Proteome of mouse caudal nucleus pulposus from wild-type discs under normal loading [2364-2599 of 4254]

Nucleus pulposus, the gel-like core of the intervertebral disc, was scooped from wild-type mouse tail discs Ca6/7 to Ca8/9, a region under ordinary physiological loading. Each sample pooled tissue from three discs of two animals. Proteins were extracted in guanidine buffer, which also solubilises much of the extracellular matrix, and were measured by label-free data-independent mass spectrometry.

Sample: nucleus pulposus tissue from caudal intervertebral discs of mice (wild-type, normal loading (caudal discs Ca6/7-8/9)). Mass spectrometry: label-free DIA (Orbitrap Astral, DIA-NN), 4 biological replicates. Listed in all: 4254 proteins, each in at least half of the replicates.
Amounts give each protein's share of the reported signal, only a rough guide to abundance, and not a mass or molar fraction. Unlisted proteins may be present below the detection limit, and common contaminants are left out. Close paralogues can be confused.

Parp12 (Protein mono-ADP-ribosyltransferase PARP12): 18 ppm; Pdcl (Phosducin-like protein): 18 ppm; Nxn (Nucleoredoxin): 18 ppm; Kbtbd11 (Kelch repeat and BTB domain-containing protein 11): 18 ppm; Nudt3 (Diphosphoinositol polyphosphate phosphohydrolase 1): 18 ppm; Sat2 (Thialysine N-epsilon-acetyltransferase): 18 ppm; Os9 (Protein OS-9): 18 ppm; Mia3 (Transport and Golgi organization protein 1 homolog): 18 ppm; Gclm (Glutamate--cysteine ligase regulatory subunit): 18 ppm; Enpp4 (Bis(5'-adenosyl)-triphosphatase enpp4): 18 ppm; Phyh (Phytanoyl-CoA dioxygenase, peroxisomal): 18 ppm.
Rbm6 (RNA binding motif protein 6): 18 ppm; Itm2b (Integral membrane protein 2B): 18 ppm; Srgap2 (SLIT-ROBO Rho GTPase-activating protein 2): 18 ppm; Znf326 (DBIRD complex subunit ZNF326): 18 ppm; Luc7l2 (Putative RNA-binding protein Luc7-like 2): 17 ppm; Tbc1d22a (TBC1 domain family member 22A): 17 ppm; Rbks (Ribokinase): 17 ppm; Dcps (m7GpppX diphosphatase): 17 ppm; Fam20b (Glycosaminoglycan xylosylkinase): 17 ppm; Bbs1 (BBSome complex member BBS1): 17 ppm; Frg1 (Protein FRG1): 17 ppm.
Phkb (Phosphorylase b kinase regulatory subunit beta): 17 ppm; Dmwd (Dystrophia myotonica WD repeat-containing protein): 17 ppm; Ganc (Neutral alpha-glucosidase C): 17 ppm; Nudt2 (Bis(5'-nucleosyl)-tetraphosphatase [asymmetrical]): 17 ppm; Kifbp (KIF-binding protein): 17 ppm; Dtx3l (E3 ubiquitin-protein ligase DTX3L): 17 ppm; Thoc3 (THO complex subunit 3): 17 ppm; Rbm17 (Splicing factor 45): 17 ppm; Khdrbs1 (KH domain-containing, RNA-binding, signal transduction-associated protein 1): 17 ppm; Pus7 (Pseudouridylate synthase 7 homolog): 17 ppm; Afg3l2 (Mitochondrial inner membrane m-AAA protease component AFG3L2): 17 ppm.
Hbs1l (HBS1-like protein): 17 ppm; Akap13 (A-kinase anchor protein 13): 17 ppm; Vps4b (Vacuolar protein sorting-associated protein 4B): 17 ppm; Sf3b1 (Splicing factor 3B subunit 1): 17 ppm; Keap1 (Kelch-like ECH-associated protein 1): 17 ppm; Wdr91 (WD repeat-containing protein 91): 17 ppm; C3 (Complement C3): 17 ppm; Nfkb1 (Nuclear factor NF-kappa-B p105 subunit): 17 ppm; Lonp1 (Lon protease homolog, mitochondrial): 17 ppm; Trappc11 (Trafficking protein particle complex subunit 11): 17 ppm; Gphn (Gephyrin): 17 ppm.
Wdr5 (WD repeat-containing protein 5): 17 ppm; Nup160 (Nuclear pore complex protein Nup160): 17 ppm; Slc25a13 (Electrogenic aspartate/glutamate antiporter SLC25A13, mitochondrial): 17 ppm; Vps41 (Vacuolar protein sorting-associated protein 41 homolog): 17 ppm; Tmed1 (Transmembrane emp24 domain-containing protein 1): 17 ppm; Pde1c (Dual specificity calcium/calmodulin-dependent 3',5'-cyclic nucleotide phosphodiesterase 1C): 17 ppm; Mtm1 (Myotubularin): 17 ppm; Scyl2 (SCY1-like protein 2): 17 ppm; Syne2 (Nesprin-2): 17 ppm; Hsph1 (Heat shock protein 105 kDa): 17 ppm; Pcna (Proliferating cell nuclear antigen): 17 ppm.
Wasl (Actin nucleation-promoting factor WASL): 17 ppm; Prpf4 (U4/U6 small nuclear ribonucleoprotein Prp4): 17 ppm; Myl1 (Myosin light chain 1/3, skeletal muscle isoform): 17 ppm; Sfxn1 (Sideroflexin-1): 17 ppm; Cpsf7 (Cleavage and polyadenylation specificity factor subunit 7): 17 ppm; Ist1 (IST1 homolog): 17 ppm; Ssh3 (Protein phosphatase Slingshot homolog 3): 17 ppm; Fv1 (Friend virus susceptibility protein 1): 17 ppm; Exoc7 (Exocyst complex component 7): 17 ppm; Pon2 (Serum paraoxonase/arylesterase 2): 17 ppm; Ogt (UDP-N-acetylglucosamine--peptide N-acetylglucosaminyltransferase 110 kDa subunit): 17 ppm.
Myo9b (Unconventional myosin-IXb): 17 ppm; Fam120c (Constitutive coactivator of PPAR-gamma-like protein 2): 17 ppm; Setd7 (Histone-lysine N-methyltransferase SETD7): 17 ppm; Ppp1r9b (Neurabin-2): 17 ppm; Fitm2 (Acyl-coenzyme A diphosphatase FITM2): 17 ppm; Ston1 (Stonin-1): 17 ppm; Snx6 (Sorting nexin-6): 17 ppm; 5031439G07Rik (RIKEN cDNA 5031439G07 gene): 17 ppm; Exosc9 (Exosome complex component RRP45): 17 ppm; Acsl1 (Long-chain-fatty-acid--CoA ligase 1): 17 ppm; Degs1 (Sphingolipid delta(4)-desaturase DES1): 17 ppm.
Eif2b1 (Translation initiation factor eIF2B subunit alpha): 17 ppm; Usp10 (Ubiquitin carboxyl-terminal hydrolase 10): 16 ppm; Irs2 (Insulin receptor substrate 2): 16 ppm; Msh6 (DNA mismatch repair protein Msh6): 16 ppm; Paox (Peroxisomal N(1)-acetyl-spermine/spermidine oxidase): 16 ppm; Dnajc2 (DnaJ homolog subfamily C member 2): 16 ppm; Ano6 (Anoctamin-6): 16 ppm; Prkag2 (5'-AMP-activated protein kinase subunit gamma-2): 16 ppm; Ecpas (Proteasome adapter and scaffold protein ECM29): 16 ppm; Psph (Phosphoserine phosphatase): 16 ppm; Sod3 (Extracellular superoxide dismutase [Cu-Zn]): 16 ppm.
Srpx (Sushi-repeat-containing protein SRPX): 16 ppm; Pbxip1 (Pre-B-cell leukemia transcription factor-interacting protein 1): 16 ppm; Clstn1 (Calsyntenin-1): 16 ppm; Ighg2b (Immunoglobulin heavy constant gamma 2B): 16 ppm; Enah (Protein enabled homolog): 16 ppm; Snrnp40 (U5 small nuclear ribonucleoprotein 40 kDa protein): 16 ppm; Slc7a5 (Large neutral amino acids transporter small subunit 1): 16 ppm; Mybpc1 (Myosin binding protein C, slow-type): 16 ppm; Erlin1 (Erlin-1): 16 ppm; Cavin3 (Caveolae-associated protein 3): 16 ppm; Rab43 (Ras-related protein Rab-43): 16 ppm.
Eif4a2 (Eukaryotic initiation factor 4A-II): 16 ppm; Zmiz1 (Zinc finger MIZ domain-containing protein 1): 16 ppm; Or11i1 (Olfactory receptor): 16 ppm; Exoc1 (Exocyst complex component 1): 16 ppm; Usp15 (Ubiquitin carboxyl-terminal hydrolase 15): 16 ppm; Daam2 (Disheveled-associated activator of morphogenesis 2): 16 ppm; Cdk18 (Cyclin-dependent kinase 18): 16 ppm; Klhl42 (Kelch-like protein 42): 16 ppm; Mad2l1 (Mitotic spindle assembly checkpoint protein MAD2A): 16 ppm; Dvl3 (Segment polarity protein dishevelled homolog DVL-3): 16 ppm; Gak (Cyclin-G-associated kinase): 16 ppm.
Psmg1 (Proteasome assembly chaperone 1): 16 ppm; Ilkap (Integrin-linked kinase-associated serine/threonine phosphatase 2C): 16 ppm; Hdac2 (Histone deacetylase 2): 16 ppm; Nsun6 (tRNA (cytosine(72)-C(5))-methyltransferase NSUN6): 16 ppm; Cnn3 (Calponin-3): 16 ppm; Exosc10 (Exosome complex component 10): 16 ppm; Dok1 (Docking protein 1): 16 ppm; Cog3 (Conserved oligomeric Golgi complex subunit 3): 16 ppm; Sar1b (Small COPII coat GTPase SAR1B): 16 ppm; Fryl (FRY like transcription coactivator): 16 ppm; Arfip1 (Arfaptin-1): 16 ppm.
Ntn1 (Netrin-1): 16 ppm; Sart1 (U4/U6.U5 tri-snRNP-associated protein 1): 16 ppm; Plscr3 (Phospholipid scramblase 3): 16 ppm; Tk2 (Thymidine kinase 2, mitochondrial): 16 ppm; Tnfaip6 (Tumor necrosis factor-inducible gene 6 protein): 16 ppm; Pik3r4 (Phosphoinositide 3-kinase regulatory subunit 4): 16 ppm; Map6 (Microtubule-associated protein 6): 16 ppm; Ift122 (Intraflagellar transport protein 122 homolog): 16 ppm; Taok3 (Serine/threonine-protein kinase TAO3): 16 ppm; Tmx2 (Thioredoxin-related transmembrane protein 2): 16 ppm; Tcirg1 (V-type proton ATPase subunit a): 16 ppm.
Setd3 (Actin-histidine N-methyltransferase): 16 ppm; Tpp1 (Tripeptidyl-peptidase 1): 16 ppm; Brcc3 (Lys-63-specific deubiquitinase BRCC36): 16 ppm; Trappc2l (Trafficking protein particle complex subunit 2-like protein): 16 ppm; Phactr4 (Phosphatase and actin regulator 4): 16 ppm; Nubp2 (Cytosolic Fe-S cluster assembly factor NUBP2): 16 ppm; Scaf8 (SR-related and CTD-associated factor 8): 16 ppm; Cacna2d1 (Voltage-dependent calcium channel subunit alpha-2/delta-1): 16 ppm; Gnl3 (Guanine nucleotide-binding protein-like 3): 16 ppm; Map1s (Microtubule-associated protein 1S): 16 ppm; Cherp (Calcium homeostasis endoplasmic reticulum protein): 16 ppm.
Cog5 (Conserved oligomeric Golgi complex subunit 5): 16 ppm; Sephs2 (Selenide, water dikinase 2): 16 ppm; Rcn2 (Reticulocalbin-2): 16 ppm; Hectd1 (E3 ubiquitin-protein ligase HECTD1): 16 ppm; Phlpp1 (PH domain leucine-rich repeat-containing protein phosphatase 1): 16 ppm; Ccz1 (Vacuolar fusion protein CCZ1 homolog): 16 ppm; Wnt16 (Protein Wnt-16): 16 ppm; Srsf4 (Serine/arginine-rich splicing factor 4): 16 ppm; Cpe (Carboxypeptidase E): 16 ppm; Aga (N(4)-(beta-N-acetylglucosaminyl)-L-asparaginase): 16 ppm; Armc10 (Armadillo repeat-containing protein 10): 16 ppm.
Mapre3 (Microtubule-associated protein RP/EB family member 3): 16 ppm; Fbln7 (Fibulin-7): 16 ppm; Padi2 (Protein-arginine deiminase type-2): 16 ppm; Vwa8 (von Willebrand factor A domain-containing protein 8): 16 ppm; Cpne8 (Copine-8): 16 ppm; Tenm4 (Teneurin-4): 15 ppm; Wasf2 (Actin-binding protein WASF2): 15 ppm; Srprb (Signal recognition particle receptor subunit beta): 15 ppm; Gabpa (GA-binding protein alpha chain): 15 ppm; Armc8 (Armadillo repeat-containing protein 8): 15 ppm; Lig3 (DNA ligase 3): 15 ppm.
Trpv4 (Transient receptor potential cation channel subfamily V member 4): 15 ppm; Lrrn4cl (LRRN4 C-terminal-like protein): 15 ppm; Pla2g15 (Lysosomal phospholipase A and acyltransferase): 15 ppm; Prune2 (Protein prune homolog 2): 15 ppm; Acacb (Acetyl-CoA carboxylase 2): 15 ppm; Ipo4 (Importin-4): 15 ppm; Mtmr12 (Myotubularin-related protein 12): 15 ppm; Enpp5 (Ectonucleotide pyrophosphatase/phosphodiesterase family member 5): 15 ppm; Hsd17b8 ((3R)-3-hydroxyacyl-CoA dehydrogenase): 15 ppm; Psat1 (Phosphoserine aminotransferase): 15 ppm; Eci1 (Enoyl-CoA delta isomerase 1, mitochondrial): 15 ppm.
Bmp2k (BMP-2-inducible protein kinase): 15 ppm; Rdh14 (Retinol dehydrogenase 14): 15 ppm; Mettl27 (Methyltransferase like 27): 15 ppm; Vps33b (Vacuolar protein sorting-associated protein 33B): 15 ppm; Ppfia1 (Ppfia1 protein): 15 ppm; Arhgef18 (Rho guanine nucleotide exchange factor 18): 15 ppm; Klc1 (Kinesin light chain 1): 15 ppm; Smg8 (Nonsense-mediated mRNA decay factor SMG8): 15 ppm; Svep1 (Sushi, von Willebrand factor type A, EGF and pentraxin domain-containing protein 1): 15 ppm; Ankrd17 (Ankyrin repeat domain-containing protein 17): 15 ppm; Nudt12 (NAD-capped RNA hydrolase NUDT12): 15 ppm.
Tm9sf3 (Transmembrane 9 superfamily member 3): 15 ppm; Hpx (Hemopexin): 15 ppm; Tbc1d2b (TBC1 domain family member 2B): 15 ppm; Ncbp2 (Nuclear cap-binding protein subunit 2): 15 ppm; Pnpla8 (Calcium-independent phospholipase A2-gamma): 15 ppm; Pecr (Peroxisomal trans-2-enoyl-CoA reductase): 15 ppm; Pcif1 (mRNA (2'-O-methyladenosine-N(6)-)-methyltransferase): 15 ppm; Txndc12 (Thioredoxin domain-containing protein 12): 15 ppm; Cacybp (Calcyclin-binding protein): 15 ppm; Atg3 (Ubiquitin-like-conjugating enzyme ATG3): 15 ppm; Psmd9 (26S proteasome non-ATPase regulatory subunit 9): 15 ppm.
Gde1 (Glycerophosphodiester phosphodiesterase 1): 15 ppm; Rpl34 (Large ribosomal subunit protein eL34): 15 ppm; Ndrg3 (Protein NDRG3): 15 ppm; Pip5k1a (Phosphatidylinositol 4-phosphate 5-kinase type-1 alpha): 15 ppm; Mybbp1a (Myb-binding protein 1A): 15 ppm; Lmcd1 (LIM and cysteine-rich domains protein 1): 15 ppm; Igfbp7 (Insulin-like growth factor-binding protein 7): 15 ppm; Thoc5 (THO complex subunit 5 homolog): 15 ppm; Cstf3 (Cleavage stimulation factor subunit 3): 15 ppm; Phc3 (Polyhomeotic-like protein 3): 15 ppm; Ergic3 (Endoplasmic reticulum-Golgi intermediate compartment protein 3): 15 ppm.
Cdc16 (Cell division cycle protein 16 homolog): 15 ppm; Eif5a2 (Eukaryotic translation initiation factor 5A-2): 15 ppm; Dnajc11 (DnaJ homolog subfamily C member 11): 15 ppm; Xrcc1 (DNA repair protein XRCC1): 15 ppm; Pkn1 (Serine/threonine-protein kinase N1): 15 ppm; Rpl17 (Large ribosomal subunit protein uL22): 15 ppm; Eps8l2 (Epidermal growth factor receptor kinase substrate 8-like protein 2): 15 ppm; Acsl5 (Long-chain-fatty-acid--CoA ligase 5): 15 ppm; Ttc39b (Tetratricopeptide repeat protein 39B): 15 ppm; Dis3 (Exosome complex exonuclease RRP44): 15 ppm; Cul4b (Cullin-4B): 15 ppm.
Fbn1 (Fibrillin-1): 15 ppm; Tnc (Tenascin): 15 ppm; Pik3c3 (Phosphatidylinositol 3-kinase catalytic subunit type 3): 15 ppm; Dnaaf5 (Dynein axonemal assembly factor 5): 15 ppm; Stxbp2 (Syntaxin-binding protein 2): 15 ppm; Zc3h11a (Zinc finger CCCH domain-containing protein 11A): 15 ppm; Dhrs4 (Dehydrogenase/reductase SDR family member 4): 15 ppm; Rcbtb2 (RCC1 and BTB domain-containing protein 2): 15 ppm; Tmf1 (TATA element modulatory factor): 15 ppm; Prelp (Prolargin): 15 ppm; Igtp (Immunity-related GTPase family M protein 3): 15 ppm.
Xrn1 (5'-3' exoribonuclease 1): 15 ppm; Foxk1 (Forkhead box protein K1): 15 ppm; Tlr3 (Toll-like receptor 3): 15 ppm; Tsnax (Translin-associated protein X): 15 ppm; Mtatp8 (ATP synthase F(0) complex subunit 8): 15 ppm.